gcvT, Aminomethyltransferase in Staphylococcus aureus

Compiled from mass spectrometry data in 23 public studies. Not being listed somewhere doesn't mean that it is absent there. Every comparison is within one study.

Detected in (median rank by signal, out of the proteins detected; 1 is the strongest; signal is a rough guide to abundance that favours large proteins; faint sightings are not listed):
cultured cells [no. 250 of 1300 (22 studies, middle half 180 to 430)]

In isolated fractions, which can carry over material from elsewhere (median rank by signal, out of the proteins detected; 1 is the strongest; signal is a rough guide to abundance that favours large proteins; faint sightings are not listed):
cultured cells, cell surface [no. 68 of 750 (1 study)]

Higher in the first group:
monensin-resistant mutant 1 vs susceptible parent strain, in Staphylococcus aureus USA300 JE2 strains grown in Mueller-Hinton broth: 1.6x (n=2)
monensin-resistant mutant 2 vs susceptible parent strain, in Staphylococcus aureus USA300 JE2 strains grown in Mueller-Hinton broth: 1.4x (n=2)
growth in milk vs growth on BHI, in Staphylococcus aureus JE2 (MRSA) cultures grown on agar: 2.5x (n=5)
growth in milk vs growth on bovine serum, in Staphylococcus aureus JE2 (MRSA) cultures grown on agar: 1.8x (n=5)

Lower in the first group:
500 µM 2,2-dipyridyl (6 h) vs untreated, in Staphylococcus aureus USA300 LAC wild-type cells grown in TSB: 2.5x (n=3)
TiO2 nanotube surface vs plain 3D-printed titanium surface, in Staphylococcus aureus NCTC 8325 bacteria adhered to 3D-printed Ti-6Al-4V ELI surfaces for 8 h: 2.5x (n=3)